## rplD, Large ribosomal subunit protein uL4, Bacteroides thetaiotaomicron

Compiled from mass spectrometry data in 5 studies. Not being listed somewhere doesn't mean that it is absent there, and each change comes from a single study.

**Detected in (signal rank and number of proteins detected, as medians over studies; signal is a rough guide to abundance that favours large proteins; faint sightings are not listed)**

cultured cells (Bacteroides thetaiotaomicron with Agathobacter rectalis) | #64 of 2000 (1 study)
cultured cells | #64 of 1900 (4 studies, 23 to 170)

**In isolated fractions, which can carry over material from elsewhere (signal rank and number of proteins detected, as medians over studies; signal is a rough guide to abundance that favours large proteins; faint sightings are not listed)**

cultured cells, membranes | #19 of 3200 (1 study)

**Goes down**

egg-white protein vs glucose as sole carbon source — Bacteroides thetaiotaomicron VPI-5482 cultures in minimal medium — 1.6-fold (n=3)